ZMO0794 (Prolyl oligopeptidase), Zymomonas mobilis

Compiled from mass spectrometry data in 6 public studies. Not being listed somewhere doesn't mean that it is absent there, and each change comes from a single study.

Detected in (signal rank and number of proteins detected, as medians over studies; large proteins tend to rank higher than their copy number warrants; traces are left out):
cultured cells; rank 580 of 1500 (6 studies, 310 to 980)

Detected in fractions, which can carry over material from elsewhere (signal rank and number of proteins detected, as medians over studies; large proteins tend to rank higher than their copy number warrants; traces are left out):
cultured cells, culture medium; rank 270 of 1200 (1 study)

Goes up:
cell pellets of Zymomonas mobilis ZM4 expressing Caulobacter crescentus glycosyl hydrolase GH3; cellobiose-adapted growth vs glucose growth: 1.6x (n=3)
Zymomonas mobilis ZM4 cells grown in minimal medium with glucose vs Zymomonas mobilis ZM4 cells grown in rich medium with glucose; minimal vs rich medium, anaerobic, growth phase: 2.6x (n=3)
Zymomonas mobilis ZM4 cells grown in minimal medium with glucose vs Zymomonas mobilis ZM4 cells grown in rich medium with glucose; minimal vs rich medium, anaerobic, stationary phase: 3x (n=3)
anaerobic minimal-medium cultures of Zymomonas mobilis ZM4 grown on glucose; ammonium-limited shift to N2 fixation (2 h) vs ammonium-replete control at 2 h: 1.5x (n=2)
Zymomonas mobilis ZM4 cultures grown anaerobically; 0.3 M ethanol vs untreated minimal medium: 1.6x (n=3)

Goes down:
extracellular fraction (culture supernatant) of Zymomonas mobilis ZM4 expressing Caulobacter crescentus glycosyl hydrolase GH3; cellobiose-adapted growth vs glucose growth: 2.6x (n=3)
extracellular fraction (culture supernatant) of Zymomonas mobilis ZM4 expressing Caulobacter crescentus glycosyl hydrolase GH3; sucrose-adapted growth vs glucose growth: 2.2x (n=3)
Zymomonas mobilis ZM4 cells grown in rich medium with glucose; aerobic vs anaerobic growth, rich medium, growth phase: 1.6x (n=3)
Zymomonas mobilis ZM4 cultures grown anaerobically; 50% hydrolysate vs minimal medium: 2.4x (n=3)
Zymomonas mobilis ZM4 cultures grown anaerobically; 100% hydrolysate vs minimal medium: 3.9x (n=3)
Zymomonas mobilis ZM4 cultures grown anaerobically; 0.15 M isobutanol vs untreated minimal medium: 3.1x (n=4)